GLB1, Beta-galactosidase in Macaca mulatta

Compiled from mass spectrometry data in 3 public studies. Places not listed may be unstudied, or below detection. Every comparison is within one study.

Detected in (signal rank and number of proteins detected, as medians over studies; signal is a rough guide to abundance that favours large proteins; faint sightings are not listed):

  thyroid gland	no. 610 of 5000 (1 study)
  seminal plasma	no. 440 of 1600 (1 study)
  duodenum	no. 1300 of 5900 (1 study)
  stomach	no. 1500 of 6600 (1 study)
  spleen	no. 1600 of 6400 (1 study)
  cecum	no. 1800 of 6500 (1 study)
  adrenal gland	no. 1900 of 7100 (1 study)
  kidney	no. 2000 of 5900 (1 study)
  fallopian tube	no. 2200 of 6400 (1 study)
  ileocecum	no. 2000 of 5300 (1 study)
  uterus	no. 2100 of 4800 (1 study)
  pancreas	no. 2200 of 5300 (1 study)
  facial skin	no. 1800 of 3400 (1 study)
  skin of back	no. 2300 of 5300 (1 study)
  heart	no. 1900 of 3300 (1 study)
  thymus	no. 2700 of 6800 (1 study)
  aortic arch	no. 2400 of 4800 (1 study)
  pituitary gland	no. 2900 of 7200 (1 study)
  hippocampus	no. 2700 of 5800 (1 study)
  hypothalamus	no. 2900 of 6100 (1 study)
  liver	no. 2700 of 4900 (1 study)
  supramarginal gyrus	no. 3200 of 6200 (1 study)
  carotid artery	no. 2800 of 4500 (1 study)
  frontal pole	no. 3500 of 6000 (1 study)
  lung	no. 3600 of 6200 (1 study)

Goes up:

  gestation day 135 vs day 85, in albumin-depleted amniotic fluid from pregnant rhesus macaques: 1.7× (n=7)